## Rattus norvegicus Pro-interleukin-16 (Il16)

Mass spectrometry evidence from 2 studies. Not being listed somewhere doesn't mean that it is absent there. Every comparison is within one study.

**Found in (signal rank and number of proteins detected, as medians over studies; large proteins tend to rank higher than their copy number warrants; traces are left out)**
* thymus — no. 630 of 3800 (1 study)
* cerebellum molecular layer — no. 1600 of 5100 (1 study)
* cerebellar white matter — no. 3000 of 4900 (1 study)